== VMA8 – V-type proton ATPase subunit D, Saccharomyces cerevisiae [P32610] ==

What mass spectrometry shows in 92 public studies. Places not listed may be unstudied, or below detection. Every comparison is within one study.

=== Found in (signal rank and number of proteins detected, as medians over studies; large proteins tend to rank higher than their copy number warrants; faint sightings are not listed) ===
• cultured cells | #640 of 3000 (84 studies, middle half 510 to 840)
• colonies | #1000 of 2500 (1 study)
• meiotic cells | #1100 of 2600 (1 study)

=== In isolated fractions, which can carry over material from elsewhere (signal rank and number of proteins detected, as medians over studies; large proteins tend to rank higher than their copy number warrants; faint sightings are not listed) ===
• cultured cells, vacuoles | #160 of 2000 (2 studies, 96 to 220)
• cultured cells, ER membranes, Rtn1 immunoisolation | #340 of 2300 (1 study)
• cultured cells, ER membranes, Elo3 immunoisolation | #350 of 2100 (1 study)
• cultured cells, carbonate-washed membranes | #460 of 2900 (1 study)
• cultured cells, cytosol | #490 of 2600 (1 study)
• cultured cells, vacuolar membrane | #510 of 2600 (1 study)
• cultured cells, 6,000 g pellet | #730 of 4000 (1 study)
• cultured cells, nucleus | #710 of 3300 (1 study)
• cultured cells, chromatin | #820 of 4000 (1 study)
• cultured cells, insoluble fraction | #770 of 3300 (1 study)
• cultured cells, 12,000 g pellet | #820 of 3600 (1 study)
• cultured cells, crude membranes | #870 of 3500 (1 study)
• cultured cells, 1,000 g pellet | #1000 of 3900 (1 study)
• cultured cells, 3,000 g pellet | #1100 of 3900 (1 study)
• cultured cells, 24,000 g pellet | #1000 of 3400 (1 study)

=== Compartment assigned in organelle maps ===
• vacuole | yeast cells

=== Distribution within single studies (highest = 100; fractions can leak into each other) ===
• fractions of cultured cells: carbonate-washed membranes 100, ER membranes, Rtn1 immunoisolation 78, whole 72, crude membranes 53
• fractions of cultured cells: cytosol 100, 6,000 g pellet 80, 1,000 g pellet 56, 12,000 g pellet 56, down to 78,000 g pellet 11

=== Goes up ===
• nitrogen limitation (C/N 30) vs carbon limitation — Saccharomyces cerevisiae chemostat cultures at dilution rate 0.2 per hour — 1.5-fold (n=2)
• nitrogen limitation (C/N 50) vs carbon limitation — Saccharomyces cerevisiae chemostat cultures at dilution rate 0.2 per hour — 1.6-fold (n=2)
• 42 °C for 60 min vs 25 °C, wild type — Saccharomyces cerevisiae cells — 1.8-fold (n=3)

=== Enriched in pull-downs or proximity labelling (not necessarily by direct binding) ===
• GFP-Sgt1 pull-down vs GFP alone, at 30 °C — anti-GFP pull-downs from Saccharomyces cerevisiae cells expressing GFP or GFP-Sgt1 — 2.4-fold (n=4)
• GFP-Sgt1 pull-down vs GFP alone, after heat shock at 42 °C for 30 min — anti-GFP pull-downs from Saccharomyces cerevisiae cells expressing GFP or GFP-Sgt1 — 2.3-fold (n=4)

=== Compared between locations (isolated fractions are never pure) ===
• Elo3-isolated ER membranes vs whole cell lysate — Saccharomyces cerevisiae cells expressing Elo3 bait grown in SCD complete medium — 2.3-fold higher (n=3)
• Rtn1-isolated ER membranes vs whole cell lysate — Saccharomyces cerevisiae cells expressing Rtn1 bait grown in SCD complete medium — 2.5-fold higher (n=3)